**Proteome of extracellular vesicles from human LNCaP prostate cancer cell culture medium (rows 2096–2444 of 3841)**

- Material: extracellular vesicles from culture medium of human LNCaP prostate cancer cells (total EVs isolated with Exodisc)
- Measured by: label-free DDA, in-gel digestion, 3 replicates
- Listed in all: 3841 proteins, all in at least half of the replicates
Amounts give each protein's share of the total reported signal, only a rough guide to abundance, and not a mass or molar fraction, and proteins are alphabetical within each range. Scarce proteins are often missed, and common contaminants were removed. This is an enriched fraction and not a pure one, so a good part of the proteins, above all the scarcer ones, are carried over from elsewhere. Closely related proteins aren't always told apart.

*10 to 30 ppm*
gene name	protein id	protein name
ABCB6	Q9NP58	ATP-binding cassette sub-family B member 6
ABCB7	O75027	Iron-sulfur clusters transporter ABCB7, mitochondrial
ABHD12	Q8N2K0	Lysophosphatidylserine lipase ABHD12
ACADS	P16219	Short-chain specific acyl-CoA dehydrogenase, mitochondrial
ACIN1	Q9UKV3	Apoptotic chromatin condensation inducer in the nucleus
ACOT9	Q9Y305	Acyl-coenzyme A thioesterase 9, mitochondrial
ADA	P00813	Adenosine deaminase
ADRM1	Q16186	Proteasomal ubiquitin receptor ADRM1
AGK	Q53H12	Acylglycerol kinase, mitochondrial
AIP	O00170	AH receptor-interacting protein
AKT1	P31749	RAC-alpha serine/threonine-protein kinase
ALDH16A1	Q8IZ83	Aldehyde dehydrogenase family 16 member A1
AMFR	Q9UKV5	E3 ubiquitin-protein ligase AMFR
ANKLE2	Q86XL3	Ankyrin repeat and LEM domain-containing protein 2
ANO10	Q9NW15	Anoctamin-10
ANP32E	Q9BTT0	Acidic leucine-rich nuclear phosphoprotein 32 family member E
ANXA3	P12429	Annexin A3
AP1M1	Q9BXS5	AP-1 complex subunit mu-1
AP3B1	O00203	AP-3 complex subunit beta-1
AP3D1	O14617	AP-3 complex subunit delta-1
APOE	P02649	Apolipoprotein E
ARFIP2	P53365	Arfaptin-2
ARHGAP17	Q68EM7	Rho GTPase-activating protein 17
ARHGEF16	Q5VV41	Rho guanine nucleotide exchange factor 16
ARSA	P15289	Arylsulfatase A
ARVCF	O00192	Splicing regulator ARVCF
ATG9A	Q7Z3C6	Autophagy-related protein 9A
ATP6AP1	Q15904	V-type proton ATPase subunit S1
ATP6V1E1	P36543	V-type proton ATPase subunit E 1
ATP9A	O75110	Probable phospholipid-transporting ATPase IIA
ATPAF1	Q5TC12	ATP synthase mitochondrial F1 complex assembly factor 1
BAG5	Q9UL15	BAG family molecular chaperone regulator 5
BAZ1B	Q9UIG0	Tyrosine-protein kinase BAZ1B
BCS1L	Q9Y276	Mitochondrial chaperone BCS1
BOLA2	Q9H3K6	BolA-like protein 2
BOP1	Q14137	Ribosome biogenesis protein BOP1
BTAF1	O14981	TATA-binding protein-associated factor 172
C1QTNF3	Q9BXJ4	Complement C1q tumor necrosis factor-related protein 3
CAMK2D	Q13557	Calcium/calmodulin-dependent protein kinase type II subunit delta
CARM1	Q86X55	Histone-arginine methyltransferase CARM1
CARS2	Q9HA77	Probable cysteine--tRNA ligase, mitochondrial
CBX1	P83916	Chromobox protein homolog 1
CCDC51	Q96ER9	Mitochondrial potassium channel
CCNK	O75909	Cyclin-K
CCS	O14618	Copper chaperone for superoxide dismutase
CD109	Q6YHK3	CD109 antigen
CD55	P08174	Complement decay-accelerating factor
CEBPZ	Q03701	CCAAT/enhancer-binding protein zeta
CERT1	Q9Y5P4	Ceramide transfer protein
CFL2	Q9Y281	Cofilin-2
CHMP6	Q96FZ7	Charged multivesicular body protein 6
CHP1	Q99653	Calcineurin B homologous protein 1
CHST10	O43529	Carbohydrate sulfotransferase 10
CHUK	O15111	Inhibitor of nuclear factor kappa-B kinase subunit alpha
CISD1	Q9NZ45	CDGSH iron-sulfur domain-containing protein 1
CLCN3	P51790	H(+)/Cl(-) exchange transporter 3
CNOT11	Q9UKZ1	CCR4-NOT transcription complex subunit 11
COG4	Q9H9E3	Conserved oligomeric Golgi complex subunit 4
COG7	P83436	Conserved oligomeric Golgi complex subunit 7
COG8	Q96MW5	Conserved oligomeric Golgi complex subunit 8
CPSF1	Q10570	Cleavage and polyadenylation specificity factor subunit 1
CPSF3	Q9UKF6	Cleavage and polyadenylation specificity factor subunit 3
CPSF6	Q16630	Cleavage and polyadenylation specificity factor subunit 6
CRTAP	O75718	Cartilage-associated protein
CSRP1	P21291	Cysteine and glycine-rich protein 1
CSTB	P04080	Cystatin-B
CTSA	P10619	Lysosomal protective protein
CXADR	P78310	Coxsackievirus and adenovirus receptor
DAP3	P51398	Small ribosomal subunit protein mS29
DCK	P27707	Deoxycytidine kinase
DCUN1D1	Q96GG9	DCN1-like protein 1
DDAH2	O95865	Putative hydrolase DDAH2
DDT	P30046	D-dopachrome decarboxylase
DDX18	Q9NVP1	ATP-dependent RNA helicase DDX18
DDX23	Q9BUQ8	Probable ATP-dependent RNA helicase DDX23
DDX3Y	O15523	ATP-dependent RNA helicase DDX3Y
DDX47	Q9H0S4	Probable ATP-dependent RNA helicase DDX47
DHRS1	Q96LJ7	Dehydrogenase/reductase SDR family member 1
DHRS4	Q9BTZ2	Dehydrogenase/reductase SDR family member 4
DHX36	Q9H2U1	ATP-dependent DNA/RNA helicase DHX36
DNAAF5	Q86Y56	Dynein axonemal assembly factor 5
DNAJC3	Q13217	DnaJ homolog subfamily C member 3
DRG2	P55039	Developmentally-regulated GTP-binding protein 2
DTNB	O60941	Dystrobrevin beta
DUSP3	P51452	Dual specificity protein phosphatase 3
DYNC1LI2	O43237	Cytoplasmic dynein 1 light intermediate chain 2
DYNLL1	P63167	Dynein light chain 1, cytoplasmic
ECE1	P42892	Endothelin-converting enzyme 1
EDC4	Q6P2E9	Enhancer of mRNA-decapping protein 4
EFNA1	P20827	Ephrin-A1
EHD3	Q9NZN3	EH domain-containing protein 3
EIF2B2	P49770	Translation initiation factor eIF2B subunit beta
EML2	O95834	Echinoderm microtubule-associated protein-like 2
ENAH	Q8N8S7	Protein enabled homolog
EPB41L1	Q9H4G0	Band 4.1-like protein 1
EPB41L4B	Q9H329	Band 4.1-like protein 4B
EPS15L1	Q9UBC2	Epidermal growth factor receptor substrate 15-like 1
ESRP2	Q9H6T0	Epithelial splicing regulatory protein 2
ETNK1	Q9HBU6	Ethanolamine kinase 1
EXOC3	O60645	Exocyst complex component 3
EXOSC5	Q9NQT4	Exosome complex component RRP46
EXOSC9	Q06265	Exosome complex component RRP45
FAAH	O00519	Fatty-acid amide hydrolase 1
FAF1	Q9UNN5	FAS-associated factor 1
FAM98B	Q52LJ0	Protein FAM98B
FARP2	O94887	FERM, ARHGEF and pleckstrin domain-containing protein 2
FBLN2	P98095	Fibulin-2
FEN1	P39748	Flap endonuclease 1
FERMT3	Q86UX7	Fermitin family homolog 3
FHOD1	Q9Y613	FH1/FH2 domain-containing protein 1
FIS1	Q9Y3D6	Mitochondrial fission 1 protein
FLOT2	Q14254	Flotillin-2
FTO	Q9C0B1	Alpha-ketoglutarate-dependent dioxygenase FTO
FYCO1	Q9BQS8	FYVE and coiled-coil domain-containing protein 1
GALNT7	Q86SF2	N-acetylgalactosaminyltransferase 7
GAR1	Q9NY12	H/ACA ribonucleoprotein complex subunit 1
GCA	P28676	Grancalcin
GCLM	P48507	Glutamate--cysteine ligase regulatory subunit
GEMIN5	Q8TEQ6	Gem-associated protein 5
GET4	Q7L5D6	Golgi to ER traffic protein 4 homolog
GFM2	Q969S9	Ribosome-releasing factor 2, mitochondrial
GLG1	Q92896	Golgi apparatus protein 1
GNA11	P29992	Guanine nucleotide-binding protein subunit alpha-11
GNL1	P36915	Guanine nucleotide-binding protein-like 1
GNPDA1	P46926	Glucosamine-6-phosphate deaminase 1
GNPNAT1	Q96EK6	Glucosamine 6-phosphate N-acetyltransferase
GORASP2	Q9H8Y8	Golgi reassembly-stacking protein 2
GPC4	O75487	Glypican-4
GPX3	P22352	Glutathione peroxidase 3
GUSB	P08236	Beta-glucuronidase
H6PD	O95479	GDH/6PGL endoplasmic bifunctional protein
HAPLN1	P10915	Hyaluronan and proteoglycan link protein 1
HAT1	O14929	Histone acetyltransferase type B catalytic subunit
HBS1L	Q9Y450	HBS1-like protein
HDAC3	O15379	Histone deacetylase 3
HEBP1	Q9NRV9	Heme-binding protein 1
HERC4	Q5GLZ8	Probable E3 ubiquitin-protein ligase HERC4
HGH1	Q9BTY7	Protein HGH1 homolog
HIBADH	P31937	3-hydroxyisobutyrate dehydrogenase, mitochondrial
HID1	Q8IV36	Protein HID1
HINT1	P49773	Adenosine 5'-monophosphoramidase HINT1
HLA-B	P01889	HLA class I histocompatibility antigen, B alpha chain
HNRNPUL1	Q9BUJ2	Heterogeneous nuclear ribonucleoprotein U-like protein 1
HOGA1	Q86XE5	4-hydroxy-2-oxoglutarate aldolase, mitochondrial
HOOK1	Q9UJC3	Protein Hook homolog 1
HSD17B8	Q92506	(3R)-3-hydroxyacyl-CoA dehydrogenase
HSDL2	Q6YN16	Hydroxysteroid dehydrogenase-like protein 2
HSPA13	P48723	Heat shock 70 kDa protein 13
HTT	P42858	Huntingtin
ICAM1	P05362	Intercellular adhesion molecule 1
IGFALS	P35858	Insulin-like growth factor-binding protein complex acid labile subunit
IMPDH1	P20839	Inosine-5'-monophosphate dehydrogenase 1
INTS1	Q8N201	Integrator complex subunit 1
IPO11	Q9UI26	Importin-11
ITGA5	P08648	Integrin alpha-5
ITGB4	P16144	Integrin beta-4
ITPRID2	P28290	Protein ITPRID2
KNTC1	P50748	Kinetochore-associated protein 1
KPNA6	O60684	Importin subunit alpha-7
LBR	Q14739	Delta(14)-sterol reductase LBR
LDHD	Q86WU2	Probable D-lactate dehydrogenase, mitochondrial
LEO1	Q8WVC0	RNA polymerase-associated protein LEO1
LGALSL	Q3ZCW2	Galectin-related protein
LLGL2	Q6P1M3	LLGL scribble cell polarity complex component 2
LRATD2	Q96KN1	Protein LRATD2
LSG1	Q9H089	Large subunit GTPase 1 homolog
LUC7L	Q9NQ29	Putative RNA-binding protein Luc7-like 1
LYPLA2	O95372	Acyl-protein thioesterase 2
MAD1L1	Q9Y6D9	Mitotic spindle assembly checkpoint protein MAD1
MAGEA10	P43363	Melanoma-associated antigen 10
MAL2	Q969L2	Protein MAL2
MALT1	Q9UDY8	Mucosa-associated lymphoid tissue lymphoma translocation protein 1
MAN1A1	P33908	Mannosyl-oligosaccharide 1,2-alpha-mannosidase IA
MAN1A2	O60476	Mannosyl-oligosaccharide 1,2-alpha-mannosidase IB
MANEA	Q5SRI9	Glycoprotein endo-alpha-1,2-mannosidase
MAP2	P11137	Microtubule-associated protein 2
MAP4K4	O95819	Mitogen-activated protein kinase kinase kinase kinase 4
MAPK8	P45983	Mitogen-activated protein kinase 8
MARS2	Q96GW9	Methionine--tRNA ligase, mitochondrial
MBOAT7	Q96N66	Membrane-bound acylglycerophosphatidylinositol O-acyltransferase MBOAT7
MCAT	Q8IVS2	Malonyl-CoA-acyl carrier protein transacylase, mitochondrial
MDN1	Q9NU22	Midasin
MED17	Q9NVC6	Mediator of RNA polymerase II transcription subunit 17
MEGF8	Q7Z7M0	Multiple epidermal growth factor-like domains protein 8
MEMO1	Q9Y316	Protein MEMO1
MESD	Q14696	LRP chaperone MESD
METAP1	P53582	Methionine aminopeptidase 1
MGAT1	P26572	Alpha-1,3-mannosyl-glycoprotein 2-beta-N-acetylglucosaminyltransferase
MINK1	Q8N4C8	Misshapen-like kinase 1
MMAA	Q8IVH4	Methylmalonic aciduria type A protein, mitochondrial
MMP15	P51511	Matrix metalloproteinase-15
MOB1B	Q7L9L4	MOB kinase activator 1B
MRPL10	Q7Z7H8	Large ribosomal subunit protein uL10m
MRPL17	Q9NRX2	Large ribosomal subunit protein bL17m
MRPS18B	Q9Y676	Small ribosomal subunit protein mS40
MTCL2	O94964	Microtubule cross-linking factor 2
MTX1	Q13505	Metaxin-1
NAAA	Q02083	N-acylethanolamine-hydrolyzing acid amidase
NAALADL2	Q58DX5	Inactive N-acetylated-alpha-linked acidic dipeptidase-like protein 2
NBAS	A2RRP1	NBAS subunit of NRZ tethering complex
NCAPH	Q15003	Condensin complex subunit 2
NCDN	Q9UBB6	Neurochondrin
NCOA5	Q9HCD5	Nuclear receptor coactivator 5
NDST1	P52848	Bifunctional heparan sulfate N-deacetylase/N-sulfotransferase 1
NDUFA13	Q9P0J0	NADH dehydrogenase [ubiquinone] 1 alpha subcomplex subunit 13
NELFA	Q9H3P2	Negative elongation factor A
NF1	P21359	Neurofibromin
NFIX	Q14938	Nuclear factor 1 X-type
NFKB2	Q00653	Nuclear factor NF-kappa-B p100 subunit
NIP7	Q9Y221	60S ribosome subunit biogenesis protein NIP7 homolog
NMT1	P30419	Glycylpeptide N-tetradecanoyltransferase 1
NNT	Q13423	NAD(P) transhydrogenase, mitochondrial
NOL11	Q9H8H0	Nucleolar protein 11
NOP14	P78316	Nucleolar protein 14
NOTCH3	Q9UM47	Neurogenic locus notch homolog protein 3
NSDHL	Q15738	Sterol-4-alpha-carboxylate 3-dehydrogenase, decarboxylating
NSFL1C	Q9UNZ2	NSFL1 cofactor p47
NUP37	Q8NFH4	Nucleoporin Nup37
NUP43	Q8NFH3	Nucleoporin Nup43
OAS3	Q9Y6K5	2'-5'-oligoadenylate synthase 3
OCIAD1	Q9NX40	OCIA domain-containing protein 1
OGFR	Q9NZT2	Opioid growth factor receptor
OXA1L	Q15070	Mitochondrial inner membrane protein OXA1L
P4HA2	O15460	Prolyl 4-hydroxylase subunit alpha-2
PAF1	Q8N7H5	RNA polymerase II-associated factor 1 homolog
PARP9	Q8IXQ6	Protein mono-ADP-ribosyltransferase PARP9
PCDHB13	Q9Y5F0	Protocadherin beta-13
PCDHB5	Q9Y5E4	Protocadherin beta-5
PCDHGA8	Q9Y5G5	Protocadherin gamma-A8
PCDHGB1	Q9Y5G3	Protocadherin gamma-B1
PCYOX1L	Q8NBM8	Prenylcysteine oxidase 1-like
PEF1	Q9UBV8	Peflin
PELO	Q9BRX2	Protein pelota homolog
PEPD	P12955	Xaa-Pro dipeptidase
PEX14	O75381	Peroxisomal membrane protein PEX14
PFKFB2	O60825	6-phosphofructo-2-kinase/fructose-2,6-bisphosphatase 2
PGM2L1	Q6PCE3	Glucose 1,6-bisphosphate synthase
PGP	A6NDG6	Glycerol-3-phosphate phosphatase
PHKG2	P15735	Phosphorylase b kinase gamma catalytic chain, liver/testis isoform
PIAS2	O75928	E3 SUMO-protein ligase PIAS2
PIGR	P01833	Polymeric immunoglobulin receptor
PLBD2	Q8NHP8	Putative phospholipase B-like 2
PLCB3	Q01970	1-phosphatidylinositol 4,5-bisphosphate phosphodiesterase beta-3
POGLUT1	Q8NBL1	Protein O-glucosyltransferase 1
POLR2H	P52434	DNA-directed RNA polymerases I, II, and III subunit RPABC3
POLR3B	Q9NW08	DNA-directed RNA polymerase III subunit RPC2
PPM1B	O75688	Protein phosphatase 1B
PPP1R12A	O14974	Protein phosphatase 1 regulatory subunit 12A
PPP4R1	Q8TF05	Serine/threonine-protein phosphatase 4 regulatory subunit 1
PPP5C	P53041	Serine/threonine-protein phosphatase 5
PPP6C	O00743	Serine/threonine-protein phosphatase 6 catalytic subunit
PRKAR2B	P31323	cAMP-dependent protein kinase type II-beta regulatory subunit
PRMT6	Q96LA8	Protein arginine N-methyltransferase 6
PRPF31	Q8WWY3	U4/U6 small nuclear ribonucleoprotein Prp31
PRRC2A	P48634	Protein PRRC2A
PRUNE1	Q86TP1	Exopolyphosphatase PRUNE1
PSMF1	Q92530	Proteasome inhibitor PI31 subunit
PSMG1	O95456	Proteasome assembly chaperone 1
PTPMT1	Q8WUK0	Phosphatidylglycerophosphatase and protein-tyrosine phosphatase 1
PTRH2	Q9Y3E5	Peptidyl-tRNA hydrolase 2, mitochondrial
PUM1	Q14671	Pumilio homolog 1
QPCTL	Q9NXS2	Glutaminyl-peptide cyclotransferase-like protein
RAB13	P51153	Ras-related protein Rab-13
RAB35	Q15286	Ras-related protein Rab-35
RAB8A	P61006	Ras-related protein Rab-8A
RAD21	O60216	Double-strand-break repair protein rad21 homolog
RALB	P11234	Ras-related protein Ral-B
RANBP1	P43487	Ran-specific GTPase-activating protein
RCL1	Q9Y2P8	RNA 3'-terminal phosphate cyclase-like protein
RELA	Q04206	Transcription factor p65
RER1	O15258	Protein RER1
RIF1	Q5UIP0	Telomere-associated protein RIF1
RMDN3	Q96TC7	Regulator of microtubule dynamics protein 3
RNF20	Q5VTR2	E3 ubiquitin-protein ligase BRE1A
RP2	O75695	Protein XRP2
RPL28	P46779	Large ribosomal subunit protein eL28
RPL29	P47914	Large ribosomal subunit protein eL29
RPL30	P62888	Large ribosomal subunit protein eL30
RPP30	P78346	Ribonuclease P protein subunit p30
RPRD1A	Q96P16	Regulation of nuclear pre-mRNA domain-containing protein 1A
RRM2	P31350	Ribonucleoside-diphosphate reductase subunit M2
RRP9	O43818	U3 small nucleolar RNA-interacting protein 2
SAFB	Q15424	Scaffold attachment factor B1
SCAF1	Q9H7N4	Splicing factor, arginine/serine-rich 19
SCYL2	Q6P3W7	SCY1-like protein 2
SEC22B	O75396	Vesicle-trafficking protein SEC22b
SEC61A1	P61619	Protein transport protein Sec61 subunit alpha isoform 1
SEMA7A	O75326	Semaphorin-7A
SEPHS1	P49903	Selenide, water dikinase 1
SERPINB1	P30740	Leukocyte elastase inhibitor
SERPINH1	P50454	Serpin H1
SETD3	Q86TU7	Actin-histidine N-methyltransferase
SH3PXD2B	A1X283	SH3 and PX domain-containing protein 2B
SIAE	Q9HAT2	Sialate O-acetylesterase
SLC25A16	P16260	Solute carrier family 25 member 16
SLC25A19	Q9HC21	Mitochondrial thiamine pyrophosphate carrier
SLK	Q9H2G2	STE20-like serine/threonine-protein kinase
SMU1	Q2TAY7	WD40 repeat-containing protein SMU1
SNRPA	P09012	U1 small nuclear ribonucleoprotein A
SOAT1	P35610	Sterol O-acyltransferase 1
SORT1	Q99523	Sortilin
SPINT1	O43278	Kunitz-type protease inhibitor 1
SRRM1	Q8IYB3	Serine/arginine repetitive matrix protein 1
STAG2	Q8N3U4	Cohesin subunit SA-2
STARD10	Q9Y365	START domain-containing protein 10
STRBP	Q96SI9	Spermatid perinuclear RNA-binding protein
STX3	Q13277	Syntaxin-3
STXBP2	Q15833	Syntaxin-binding protein 2
SYAP1	Q96A49	Synapse-associated protein 1
TAGLN2	P37802	Transgelin-2
TARS3	A2RTX5	Threonine--tRNA ligase 2, cytoplasmic
TBCA	O75347	Tubulin-specific chaperone A
TBCC	Q15814	Tubulin-specific chaperone C
TBL1XR1	Q9BZK7	F-box-like/WD repeat-containing protein TBL1XR1
TCF25	Q9BQ70	Ribosome quality control complex subunit TCF25
TGFBR3	Q03167	Transforming growth factor beta receptor type 3
THYN1	Q9P016	Thymocyte nuclear protein 1
TJP2	Q9UDY2	Tight junction protein 2
TMED2	Q15363	Transmembrane emp24 domain-containing protein 2
TMEM214	Q6NUQ4	Transmembrane protein 214
TMEM43	Q9BTV4	Transmembrane protein 43
TMX2	Q9Y320	Thioredoxin-related transmembrane protein 2
TOX4	O94842	TOX high mobility group box family member 4
TP53BP1	Q12888	TP53-binding protein 1
TPMT	P51580	Thiopurine S-methyltransferase
TRA2B	P62995	Transformer-2 protein homolog beta
TRIP11	Q15643	Thyroid receptor-interacting protein 11
TSPAN6	O43657	Tetraspanin-6
TTC19	Q6DKK2	Tetratricopeptide repeat protein 19, mitochondrial
TTC4	O95801	Tetratricopeptide repeat protein 4
TUBGCP2	Q9BSJ2	Gamma-tubulin complex component 2
TVP23C	Q96ET8	Golgi apparatus membrane protein TVP23 homolog C
TXLNA	P40222	Alpha-taxilin
UBAP2	Q5T6F2	Ubiquitin-associated protein 2
UBE2E1	P51965	Ubiquitin-conjugating enzyme E2 E1
USP24	Q9UPU5	Ubiquitin carboxyl-terminal hydrolase 24
USP39	Q53GS9	Ubiquitin carboxyl-terminal hydrolase 39
VAMP7	P51809	Vesicle-associated membrane protein 7
VPS26B	Q4G0F5	Vacuolar protein sorting-associated protein 26B
VPS53	Q5VIR6	Vacuolar protein sorting-associated protein 53 homolog
WASF2	Q9Y6W5	Actin-binding protein WASF2
WDR13	Q9H1Z4	WD repeat-containing protein 13
WDR36	Q8NI36	WD repeat-containing protein 36
WDR91	A4D1P6	WD repeat-containing protein 91
YARS2	Q9Y2Z4	Tyrosine--tRNA ligase, mitochondrial
YIPF2	Q9BWQ6	Protein YIPF2
YIPF5	Q969M3	Protein YIPF5
ZWILCH	Q9H900	Protein zwilch homolog
ZYG11B	Q9C0D3	Protein zyg-11 homolog B